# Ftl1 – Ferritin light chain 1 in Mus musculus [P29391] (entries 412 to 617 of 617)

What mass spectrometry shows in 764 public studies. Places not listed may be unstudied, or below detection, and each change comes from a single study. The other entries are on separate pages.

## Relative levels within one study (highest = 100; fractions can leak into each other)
* fractions of neural stem cells: cytosol 100, whole 95, nucleus 45
* fractions of 4T1 cells: motile vesicles 100, small extracellular vesicles 56, 2800 g pellet 24, large extracellular vesicles 17, down to blebbisomes 13

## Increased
* Lactobacillus reuteri lysate vs untreated, day 8 of differentiation — 3T3-L1 adipocytes differentiated in culture — 2-fold (n=4)
* 50 uM H2O2 for 12 h vs untreated — mouse 661W photoreceptor-derived cells — 1.4-fold (n=3)
* trametinib plus nintedanib (3 days) vs untreated — secreted proteins in concentrated culture supernatant of mouse 9091 pancreatic cancer cells — 2.4-fold (n=3)
* trametinib plus nintedanib (7 days) vs untreated — secreted proteins in concentrated culture supernatant of mouse 9091 pancreatic cancer cells — 3.2-fold (n=3)
* obese vs lean mice, SEC-isolated AdEVs — adipocyte-derived extracellular vesicles from epididymal white adipose tissue of male C57BL/6J mice, isolated by size-exclusion chromatography — 2.6-fold (n=4)
* high-fat diet vs normal chow diet — aorta arch of adult male Ldlr-/- mice — 1.8-fold (n=5)
* MYCi361 vs untreated, both activated — primary B cells from mouse lymph nodes — 1.6-fold (n=3)
* activated vs naive — primary B cells from mouse lymph nodes — 2.2-fold (n=3)
* TLR9 ligand added vs none, in wild-type B cells stimulated with anti-IgM and anti-CD40 — splenic CD23+ B cells from mice, purified and stimulated in vitro — 1.4-fold (n=4)
* TLR9 ligand added vs none, in Rock1 knockout B cells stimulated with anti-IgM and anti-CD40 — splenic CD23+ B cells from mice, purified and stimulated in vitro — 1.7-fold (n=4)
* anti-IgM + anti-CD40 + IL-4 (40 h) vs naive — B cells purified from lymph nodes of adult C57BL/6 mice — 1.9-fold (n=3)
* anti-IgM + IL-4 (40 h) vs naive — B cells purified from lymph nodes of adult C57BL/6 mice — 2.1-fold (n=3)
* quizartinib (24 h) vs untreated — mouse Ba/F3 cells expressing FLT3-ITD with the insertion in the juxtamembrane domain — 2.1-fold (n=4)
* mTOR inhibitor (5 days) vs normal E4.5 — single pre-implantation mouse embryos — 3.9-fold (n=4)
* L-carnitine vs none, both under mTOR inhibitor for 2 days — single pre-implantation mouse embryos — 2.1-fold (n=5)
* CPT1 inhibitor vs none, both under mTOR inhibitor for 5 days — single pre-implantation mouse embryos — 2.1-fold (n=4)
* H. pylori gavage (4 weeks) vs water gavage — serum of mice — 2.2-fold (n=6)
* adenine-induced chronic kidney disease vs control diet, both vehicle-treated — tibial bone marrow of adult male C57BL/6JCrl mice — 2.2-fold (n=5)
* Compound 27 Elovl1 inhibitor (5 days) vs vehicle — cytoplasmic fraction of bone marrow cells from INR leukemic mice co-cultured with bone marrow endothelial cells — 1.7-fold (n=3)
* M1 polarisation vs M0, wild-type macrophages — conditioned medium (secretome) of cultured wild-type mouse bone marrow-derived macrophages — 1.7-fold (n=4)
* M1 polarisation vs M0, c-Rel knockout macrophages — conditioned medium (secretome) of cultured c-Rel knockout mouse bone marrow-derived macrophages — 2-fold (n=4)
* 10 months vs 1 month old, wild type — crude synaptic vesicle fraction from brains of mice — 2-fold (n=3)
* germline Ucp1 knockout vs wild type — brown adipose tissue of adult mice — 1.3-fold (n=8)
* unstable plaque vs healthy plaque-free artery — carotid artery and aortic vessel segments of ApoE-/- C57BL/6J mice on a high-fat diet after tandem stenosis surgery — 7.7-fold (n=8)
* CD3/CD28 activation for 48 h vs non-stimulated, empty vector — primary CD4+ T cells from mice transduced with an empty vector — 2-fold (n=4)
* insulin glargine vs vehicle, in Atm knockout — cerebellum of adult mice — 1.9-fold (n=3)
* adenine-induced chronic kidney disease vs control diet, both vehicle-treated — tibial cortical bone of adult male C57BL/6JCrl mice with bone marrow removed — 2.4-fold (n=5)
* treated vs untreated — distal colon of mice — 1.5-fold (n=8)
* CYLD-deficient vs wild-type, day 3 of reprogramming — mouse embryonic fibroblasts and early iPSC colonies during reprogramming with Yamanaka factors — 2.3-fold (n=3)
* CYLD-deficient vs wild-type, day 4 of reprogramming — mouse embryonic fibroblasts and early iPSC colonies during reprogramming with Yamanaka factors — 1.7-fold (n=3)
* XO vs XX wild type — female 1.8 XX mouse embryonic stem cells — 1.9-fold (n=6)
* Klhl13 and Dusp9 heterozygous deletion vs XX wild type — female 1.8 XX mouse embryonic stem cells — 2-fold (n=6)
* NOD vs B6 strain background — mouse embryonic stem cell lines cultured in 2i medium without feeders — 1.9-fold (n=9)
* 2i + LIF medium vs serum + LIF medium — chromatin purified by SPACE from 46C mouse embryonic stem cells — 7.6-fold (n=2)
* 2i + LIF medium vs serum + LIF medium — 46C mouse embryonic stem cells — 2.5-fold (n=2)
* RDEB vs wild type, 3-4 weeks old — forepaws of mice — 2.4-fold (n=3)
* RDEB vs wild type, 10 weeks old — forepaws of mice — 1.8-fold (n=3)
* COX10 knockout vs wild type — gastrocnemius muscle of adult male mice — 2.4-fold (n=3)
* remdesivir plus ivermectin vs 0.3 µM remdesivir alone, both infected — mouse H2.35 liver epithelial cells — 3.3-fold (n=3)
* heterozygous Chchd10 mutant knock-in vs wild type — heart tissue of mice — 2.4-fold (n=4)
* Taz knockout vs wild type, both on regular chow — heart of mice fed regular chow or nicotinamide riboside chow — 1.9-fold (n=6)
* 6-AN/Cys@ZIF-8 (24 h) vs untreated — mouse Hepa1-6 hepatoma cells — 1.5-fold (n=4)
* TGFB1 vs untreated, in wild-type hepatocytes — conditioned medium (secretome) of cultured wild-type mouse hepatocytes — 2.3-fold (n=4)
* TGFB1 vs untreated, in c-Rel knockout hepatocytes — conditioned medium (secretome) of cultured c-Rel knockout mouse hepatocytes — 1.9-fold (n=4)
* Sindbis-eGFP vector (72 h) vs PBS injection — organotypic hippocampal slice cultures from C57BL/6 mouse pups — 2-fold (n=6)
* hypoxia (10% O2) 24 h vs normoxia — mouse HL-1 cardiomyocyte cells — 11-fold (n=3)
* hypoxia (10% O2) 48 h vs normoxia — mouse HL-1 cardiomyocyte cells — 4.5-fold (n=3)
* day 4 neutrophils vs day 0 progenitors, control cells — neutrophils differentiated from mouse Hoxb8 cells for 4 days vs mouse Hoxb8 cell-derived progenitors, before differentiation — 12-fold (n=3)
* LPS (6 h) vs untreated — immortalized mouse macrophages (wild type) — 2-fold (n=3)
* LPS (24 h) vs untreated — immortalized mouse macrophages (wild type) — 1.5-fold (n=3)
* high-fat diet-induced obesity vs chow-fed control — inguinal white adipose tissue of adult male C57BL/6J mice — 1.8-fold (n=5)
* differentiated enterocyte-like state (Wnt inhibition with IWP-2) vs crypt-like state (Wnt stimulation with CHIR99021) — mini-gut organoids grown from mouse Lgr5+ intestinal stem cells in Matrigel — 1.8-fold (n=3)
* differentiated (Wnt inhibition, IWP-2) vs crypt-like (Wnt stimulation, CHIR99021) — mini-gut organoids grown in Matrigel from mouse Lgr5+ intestinal stem cells — 1.8-fold (n=3)
* Mycobacterium tuberculosis infection (MOI 5, 24 h) vs uninfected — J774.2 mouse macrophage cells — 5.3-fold (n=3)
* unilateral ureteral obstruction vs sham operation — kidney of adult mice — 3.3-fold (n=5)
* old (20 months) vs young (3 months) — left atrium of male C57BL/6J mice — 2.2-fold (n=5)
* old (20 months) vs young (3 months) — left ventricle of male C57BL/6J mice — 1.7-fold (n=5)
* postnatal day 30 vs postnatal day 1, wild type — whole lenses of postnatal day 30 C57BL/6J mice vs whole lenses of postnatal day 1 C57BL/6J mice — 2.1-fold (n=3)
* Fbxl4 knockout vs wild type — liver of 1-year-old mice — 1.7-fold (n=3)
* CCl4 vs olive oil control — liver of male C57BL/6 mice — 1.3-fold (n=3)
* long-acting glucagon analogue vs vehicle, chow diet — liver of mice — 2.4-fold (n=4)
* ACE2 knockout vs wild type — liver of adult mice — 1.6-fold (n=4)
* with gut microbiota vs germ-free, both fed echium oil diet — liver of mice — 2.8-fold (n=5)
* with gut microbiota vs germ-free, both fed high oleic safflower oil diet — liver of mice — 2.3-fold (n=5)
* high-fat diet vs normal chow diet — liver of mice — 1.5-fold (n=8)
* DNP stimulation vs unstimulated — secreted proteins from cultured mouse mast cells — 6-fold (n=3)
* IgE and IL-33 vs untreated — cultured primary mouse mast cells — 3.5-fold (n=4)
* IgE, IL-4 and IL-33 vs untreated — cultured primary mouse mast cells — 1.6-fold (n=4)
* day 21 vs day 7 of osteogenic differentiation — matrix vesicles isolated from extracellular matrix of MC3T3-E1 mouse osteoblast cultures — 1.5-fold (n=3)
* osmotic stress (sucrose 450 mosm/L, 24 h) vs control medium, both mock transfected — mouse embryonic fibroblast (MEF) cells — 3.4-fold (n=5)
* osmotic stress (sucrose 450 mosm/L, 24 h) vs control medium, both Bpgm knockdown — mouse embryonic fibroblast (MEF) cells — 4.2-fold (n=5)
* tirapazamine-resistant subline (kept in 5 µM tirapazamine) vs parental line — mouse MH22a hepatoma cells — 2.2-fold (n=3)
* human P301L tau AAV vs control AAV, without prior alcohol — FACS-sorted microglia from brains of adult C57BL/6 mice — 2-fold (n=15)
* TBI (PBS-treated) vs sham — FACS-sorted microglia from the ipsilateral brain hemisphere of 20-month-old male C57BL/6 mice — 6.7-fold (n=5)
* TBI with hASC small extracellular vesicles vs sham — FACS-sorted microglia from the ipsilateral brain hemisphere of 20-month-old male C57BL/6 mice — 6.3-fold (n=5)
* TBI (PBS-treated) vs sham — FACS-sorted microglia from the ipsilateral brain hemisphere of 3-month-old male C57BL/6 mice — 18-fold (n=5)
* TBI with hASC small extracellular vesicles vs sham — FACS-sorted microglia from the ipsilateral brain hemisphere of 3-month-old male C57BL/6 mice — 27-fold (n=5)
* old vs young — FACS-sorted muscle stem cells (satellite cells) from hindlimb muscle of mice — 2.5-fold (n=8)
* E17 vs E15.5 — polysome fraction from neocortex of CD-1 mice — 2-fold (n=3)
* cycloheximide vs control — mouse NIH/3T3 fibroblasts — 2.3-fold (n=4)
* anoxia vs normoxia, both in soft collagen matrix — NIH 3T3 mouse fibroblasts embedded in 3D collagen type I matrices — 5.1-fold (n=3)
* anoxia vs normoxia, both in stiff collagen matrix — NIH 3T3 mouse fibroblasts embedded in 3D collagen type I matrices — 5.8-fold (n=3)
* cerulein-induced acute pancreatitis vs sham — pancreas of mice — 2.8-fold (n=6)
* beta-cell Vps41 knockout vs floxed control — pancreatic islets of female mice — 1.8-fold (n=3)
* rd10 retinal degeneration vs wild type — retinas of young adult C57BL/6J mice raised in the dark until P28 then in cyclic light — 2-fold (n=6)
* Oat knockout vs heterozygous — retina of Oat mutant mouse line — 1.8-fold (n=4)
* Pkp2 conditional knockout vs control — right ventricle of mice — 1.7-fold (n=5)
* old (20 months) vs young (3 months) — right ventricle of male C57BL/6J mice — 2-fold (n=5)
* round spermatids vs late diplotene spermatocytes — sorted male germ cells from mouse testis — 2.3-fold (n=3)
* 14-week-old vs 4-week-old females — sciatic nerve of C57BL/6J mice — 2.1-fold (n=3)
* spared nerve injury vs sham surgery, 14 days after — sciatic nerve of 4-week-old male mice — 1.8-fold (n=6)
* old vs young — back skin of mice — 1.8-fold (n=4)
* spinal cord injury (7 days) vs sham — spinal cord of mice — 10-fold (n=3)
* 4 weeks vs 1 week of age — spleen of C57BL/6J mice — 1.8-fold (n=10)
* 8 weeks vs 4 weeks of age — spleen of C57BL/6J mice — 2.9-fold (n=10)
* hypoxia vs normoxia, wild type — murine T cells — 1.8-fold (n=4)
* human aromatase overexpression (AROM+) vs wild type — testis of 11-month-old male mice — 7.3-fold (n=3)
* old (20 months) vs young (3 months) — ventricular septum of male C57BL/6J mice — 2.1-fold (n=5)

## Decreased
* obese vs lean mice, ultracentrifugation-isolated AdEVs — adipocyte-derived extracellular vesicles from epididymal white adipose tissue of male C57BL/6J mice, isolated by ultracentrifugation — 1.6-fold (n=4)
* 5 uM corticosterone (24 h) vs medium control — mouse brain endothelial bEnd.3 cells — 1.9-fold (n=5)
* 5 days after Trypanosoma brucei brucei infection vs before infection, in haptoglobin-knockout mice — blood plasma of haptoglobin-knockout mice — 1.9-fold (n=4)
* LPS (24 h) vs untreated, wild type — bone marrow-derived macrophages from mice — 2.6-fold (n=3)
* LPS (48 h) vs untreated, wild type — bone marrow-derived macrophages from mice — 3-fold (n=3)
* leukemia with homozygous mutant IL7R vs control pro/pre-B cells — sorted CD45-intermediate B220-intermediate IgM-negative pro- and pre-B cell precursors from bone marrow of mice — 2.4-fold (n=3)
* 4 weeks vs 1 week of age — brain of C57BL/6J mice — 2.9-fold (n=9)
* LPS (48 h) vs unchallenged, wild type mice — bronchoalveolar lavage fluid of mice — 3.3-fold
* LPS (48 h) vs unchallenged, mannose receptor knockout mice — bronchoalveolar lavage fluid of mice — 3.1-fold
* 12 weeks high-fat diet vs chow diet, in wild type — brown adipose tissue of mice — 1.6-fold (n=4)
* 24 h starvation vs untreated — cultured Kras-driven mouse cancer cells (PMXS vector control line) — 1.4-fold (n=3)
* CD3/CD28 stimulation for 48 h vs not stimulated, Foxk1 knockout — CD8+ T cells from wild-type mice — 4.9-fold (n=4)
* Citrobacter rodentium infection (14 days) vs uninfected, in epithelial Dhps-deleted mice — isolated colonic epithelial cells of mice — 2.5-fold (n=3)
* wild-type C. rodentium-attached cells (6 dpi) vs uninfected — EpCAM+ colonic epithelial cells sorted from distal colon of C57BL/6 mice — 4.4-fold (n=3)
* CRM12 C. rodentium-attached cells (6 dpi) vs uninfected — EpCAM+ colonic epithelial cells sorted from distal colon of C57BL/6 mice — 3.6-fold (n=3)
* Hpb infection (day 14) vs naive, in control mice — duodenum of adult MCPT5WT x ST2f/f littermate control mice — 2.4-fold (n=4)
* Hpb infection (day 14) vs naive, in mast cell ST2 cKO mice — duodenum of adult MCPT5Cre x ST2f/f mast cell ST2 conditional knockout mice — 3-fold (n=4)
* day 3 vs day 0 of reprogramming, wild-type — mouse embryonic fibroblasts and early iPSC colonies during reprogramming with Yamanaka factors — 3.3-fold (n=3)
* day 3 vs day 0 of reprogramming, CYLD-deficient — mouse embryonic fibroblasts and early iPSC colonies during reprogramming with Yamanaka factors — 3.1-fold (n=3)
* 200 nM halofuginone (5 h) vs untreated, in eIF2α S/S cells — mouse embryonic fibroblasts with wild-type eIF2α (S/S) — 1.3-fold (n=2)
* Wdr7 knockout vs control sgRNA — post-nuclear supernatant of doxycycline-induced Cas9 mouse embryonic fibroblasts — 2.9-fold (n=4)
* 48 h of epiblast-like cell induction vs untreated — mouse embryonic stem cells (E14TG2a) differentiated towards epiblast-like cells — 2.2-fold (n=4)
* 72 h of epiblast-like cell induction vs untreated — mouse embryonic stem cells (E14TG2a) differentiated towards epiblast-like cells — 2.2-fold (n=4)
* serum/LIF steady state vs 2iL ground state — mouse E14Tg2a embryonic stem cells — 5.1-fold (n=3)
* epiblast-like stem cells (72 h) vs 2iL ground state — mouse E14Tg2a embryonic stem cells — 1.8-fold (n=3)
* 2iL to serum/LIF for 1 day vs 2iL — mouse E14Tg2a embryonic stem cells — 3.5-fold (n=3)
* 2iL to serum/LIF for 3 days vs 2iL — mouse E14Tg2a embryonic stem cells — 5-fold (n=3); this study has 4 more such comparisons
* dTAG degrader (6 h) vs control — acid-extracted histone fraction of Hdac1/2-deleted mouse embryonic stem cells expressing HDAC1-FKBP12(F36V) — 4.3-fold (n=4)
* epiblast-like cells (48 h differentiation) vs naive embryonic stem cells, both wild type — epiblast-like cells differentiated for 48 h from mouse J1 embryonic stem cells vs naive mouse J1 embryonic stem cells cultured in 2i/LIF — 2.7-fold (n=3)
* Becn1 knockout vs wild type, E16.5 — sorted Lin-Sca1+c-Kit+ hematopoietic stem and progenitor cells from E16.5 fetal liver of mice — 2.8-fold (n=3)
* 72 h vs 0 h — mouse embryonic stem cell-derived gastruloids — 1.8-fold (n=3)
* CMTR1 conditional knockout (Emx1-Cre) vs wild type — hippocampus of 10-week-old male mice — 1.4-fold (n=4)
* Borcs7 knockout vs vector control — Hoxb8-derived mouse macrophages — 1.6-fold (n=8)
* Pam3CSK4 priming then transfected Kdo2-lipid A vs untreated — immortalized bone-marrow-derived macrophages from mice — 2.8-fold (n=3)
* wild-type Citrobacter rodentium infection vs uninfected — intestinal epithelial cells isolated from the colon of mice — 1.6-fold (n=2)
* DEN-induced tumor vs saline-treated liver — mitochondria isolated from liver of adult C3H/HeJ mice — 4.7-fold (n=8)
* DEN-induced tumor vs nontumor tissue of DEN-treated mice — mitochondria isolated from liver of adult C3H/HeJ mice — 2.5-fold (n=9)
* Apc/Smad4 intestinal cancer cachexia vs wild-type littermates, females — liver of C57BL/6N-background mice — 2.3-fold (n=2)
* Apc/Smad4 intestinal cancer cachexia vs wild-type littermates, males — liver of C57BL/6N-background mice — 1.4-fold (n=2)
* IMT vs vehicle, both on a high-fat diet — ultrapure mitochondria isolated from liver of adult male C57BL/6N mice on a high-fat diet — 1.7-fold (n=3)
* hepatocyte Tsc1 knockout with RagA GTP vs wild type — livers of adult female mice after 24 h fasting — 1.8-fold (n=4)
* C26 tumour-bearing cachexia vs PBS control, both vehicle-treated — liver of adult male CD2F1 mice — 1.5-fold (n=4)
* Lrrc58 knockdown vs scramble shRNA — liver of adult male C57BL/6J mice — 1.5-fold (n=7)
* fast food-mimicking diet vs low-fat diet, both at 22 °C for 16 weeks — liver of adult male mice — 2.4-fold (n=6)
* high-fat diet vs low-fat diet — liver of mice — 2-fold (n=5)
* 32 °C vs 37 °C, both in 350 mOsm/l medium — quiescent primary lung fibroblasts from mice, grown to confluence in culture — 1.7-fold (n=2)
* LPS (100 ng/ml, 24 h) vs untrained — macrophages differentiated in culture from mouse Hoxb8 progenitors with M-CSF — 1.7-fold (n=4)
* IL-4 vs untreated — cultured primary mouse mast cells — 2.6-fold (n=4)
* IgE and IL-4 vs untreated — cultured primary mouse mast cells — 2.3-fold (n=4)
* Ndufs4 knockout vs non-targeting control — allograft tumors of mouse melanoma cells grown in C57BL/6 mice — 3.3-fold (n=4)
* early-life alcohol exposure vs none, with tau AAV — FACS-sorted microglia from brains of adult C57BL/6 mice — 1.6-fold (n=15)
* P0 vs E17 — neocortex lysate of CD-1 mice — 3.2-fold (n=3)
* Ptbp1 knockout vs wild type — FACS-sorted preCFU-E progenitors (Lin- Sca-1- c-kit+ CD41- FcgRII/III- CD150+ CD105+) from mouse bone marrow — 2.6-fold (n=3)
* Ptbp1 knockout vs wild type — FACS-sorted preMegE progenitors (Lin- Sca-1- c-kit+ CD41- FcgRII/III- CD150+ CD105-) from mouse bone marrow — 2.3-fold (n=3)
* heat stress vs control — mouse RAW264.7 macrophage cells — 1.6-fold (n=3)
* Maea conditional knockout vs wild type — sorted blood reticulocytes of mice — 1.4-fold (n=3)
* Maea conditional knockout (Vav1-Cre) vs wild type — sorted blood reticulocytes of mice — 1.9-fold (n=2)
* early pachytene vs zygotene spermatocytes — sorted male germ cells from mouse testis — 1.6-fold (n=3)
* early diplotene vs late pachytene spermatocytes — sorted male germ cells from mouse testis — 1.9-fold (n=3)
* fluvastatin pre-treatment vs none, both LPS + IL-4 in normal medium — splenic B cells from adult C57BL/6J mice — 1.7-fold (n=4)
* cholesterol-free vs normal medium, both LPS + IL-4 — splenic B cells from adult C57BL/6J mice — 1.6-fold (n=4)

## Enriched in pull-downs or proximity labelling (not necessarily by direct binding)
* LysoTag lysosome IP vs mock IP, wild-type VPS35 — anti-HA pull-downs from immortalized mouse embryonic fibroblasts — 39-fold (n=6)
* LysoTag lysosome IP vs mock IP, VPS35 D620N — anti-HA pull-downs from immortalized mouse embryonic fibroblasts — 62-fold (n=6)
* LysoTag lysosome IP vs mock IP — anti-HA pull-downs from homozygous VPS35 D620N knock-in mouse embryonic fibroblasts — 20-fold (n=6)
* TMEM192-3xHA Lyso-IP vs TMEM192-2xFlag control IP — lysosomal immunoprecipitates from doxycycline-inducible Cas9 mouse embryonic fibroblasts expressing TMEM192 tags — 4-fold (n=4)
* KLF5 antibody pull-down vs IgG control — anti-KLF5 and control IgG immunoprecipitations from mouse E14 embryonic stem cells — 5.4-fold (n=3)
* hydroxylamine-treated vs no-hydroxylamine control, untreated cells — acyl-biotin exchange pull-downs from immortalized mouse bone marrow-derived macrophages — 2.4-fold (n=3)
* TRF2 ChIP vs IgG ChIP — ChIP pull-downs of crosslinked chromatin from mouse liver — 9.5-fold (n=4)
* TMEM192-3xHA anti-HA LysoIP vs untagged background, cells without human APOE — anti-HA lysosome immunoprecipitates from mouse Neuro-2a neuroblastoma cells — 55-fold (n=3)
* TMEM192-3xHA anti-HA LysoIP vs untagged background, cells expressing human APOE3 — anti-HA lysosome immunoprecipitates from mouse Neuro-2a neuroblastoma cells — 43-fold (n=3)
* TMEM192-3xHA anti-HA LysoIP vs untagged background, cells expressing human APOE4 — anti-HA lysosome immunoprecipitates from mouse Neuro-2a neuroblastoma cells — 43-fold (n=3)

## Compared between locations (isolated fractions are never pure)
* MoVes vs small EVs — extracellular vesicles from mouse 4T1 breast cancer cells — 2-fold higher (n=3)
* MoVes vs large EVs — extracellular vesicles from mouse 4T1 breast cancer cells — 5.1-fold higher (n=3)
* brain capillary fraction vs whole brain lysate — Mus musculus — 1.5-fold lower (n=4)
* FnBPA5-positive vs FnBPA5-negative regions — Salmonella-infected cecal mucosa of adult C57BL/6 mice, laser-capture microdissected, day 3 after infection — 2.7-fold higher (n=4)
* GFP-positive interneurons vs GFP-negative cells, both from sham mice — Mus musculus — 2.9-fold higher (n=6)
* GFP-positive interneurons vs GFP-negative cells, both sham — Mus musculus — 2.4-fold higher (n=6)
* dorsal spinal cord vs dorsal root ganglia — Mus musculus — 3.1-fold lower (n=6)
* BFP-positive vs reporter-negative cells — FACS-sorted cells from mouse embryonic stem cell-derived gastruloids — 3.6-fold higher (n=3)
* kidney vs brain — Mus musculus — 1.7-fold higher (n=2)
* kidney vs liver, ZT4 — Mus musculus nuclear extract — 1.9-fold lower (n=3)
* kidney vs liver, ZT7 — Mus musculus nuclear extract — 2.2-fold lower (n=3)
* kidney vs liver, ZT10 — Mus musculus nuclear extract — 4.7-fold lower (n=3)
* abscess vs cortex, 4 days post infection — Mus musculus — 3.3-fold higher (n=3)
* abscess vs cortex, 10 days post infection — Mus musculus — 8.9-fold higher (n=2)
* lobule layer 8 vs lobule layer 1 — hepatocytes sorted by CD73 and E-cadherin from mouse liver — 2.6-fold lower (n=5)
* liver vs brain — Mus musculus — 8.4-fold higher (n=2)
* liver vs brain — Mus musculus — 6.9-fold higher (n=2)
* lung vs kidney — Mus musculus — 42-fold higher (n=3)
* lung vs liver, ZT7 — Mus musculus nuclear extract — 2.8-fold lower (n=3)
* lung vs liver, ZT10 — Mus musculus nuclear extract — 8.1-fold lower (n=3)
* mesangial cells vs endothelial cells — Mus musculus — 2-fold higher (n=5)
* nucleus vs whole cell input — mouse neural stem cells — 2-fold lower (n=4)
* nucleus vs cytosol — mouse neural stem cells — 2.2-fold lower (n=4)
* preCFU-E vs preMegE, both wild type — Mus musculus — 1.5-fold lower (n=3)
* exosomes vs parental cell lysate — Mus musculus T-cell blasts — 2.7-fold higher (n=3)
* CD8+ vs CD4+ T-cell blast lysate — Mus musculus T-cell blasts — 2.2-fold higher (n=3)
* tendon vs central muscle — soleus muscle of mice, dissected into parts — 2.9-fold higher (n=4)
* tendon vs muscle-tendon junction — soleus muscle of mice, dissected into parts — 2.8-fold higher (n=4)
* thymus vs spleen — Mus musculus — 2-fold lower (n=3)

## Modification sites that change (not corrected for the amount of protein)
* S169 phosphorylation (P29391): chronic insulin vs untreated, both insulin-stimulated — mouse 3T3-L1 adipocytes differentiated in culture — 2.7-fold higher (n=4)
* S169 phosphorylation (P29391): MEK inhibitor vs DMSO — mouse Ba/F3 pro-B cells expressing JAK2 V617F — quantified only in MEK inhibitor (n=4)
* S86 phosphorylation (P29391): JAK2 V617F vs wild-type JAK2, both untreated — mouse Ba/F3 pro-B cells expressing JAK2 — 2.4-fold lower (n=4)
* S86 phosphorylation (P29391): EPO vs untreated, wild-type JAK2 — mouse Ba/F3 pro-B cells expressing JAK2 — 2.7-fold higher (n=4)
* S86 phosphorylation (P29391): 72 h of epiblast-like cell induction vs untreated — mouse embryonic stem cells (E14TG2a) differentiated towards epiblast-like cells — quantified only in 0 min (n=4)
* S86 phosphorylation (P29391): long-acting glucagon analogue vs vehicle, chow diet — liver of mice — 2.1-fold higher (n=4)